CG17636-RA (MIP19773p) in Drosophila melanogaster

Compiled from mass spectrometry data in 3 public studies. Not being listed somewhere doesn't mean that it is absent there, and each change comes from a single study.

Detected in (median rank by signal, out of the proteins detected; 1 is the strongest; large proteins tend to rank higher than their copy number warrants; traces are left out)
• midgut: no. 750 of 2400 (1 study)
• larva: no. 2600 of 5100 (2 studies, 2500 to 2700)
• prepupa: no. 4300 of 6900 (1 study)

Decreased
• 0 h RPF vs -4 h RPF, in midguts of w1118 Drosophila melanogaster animals: 2x (n=4)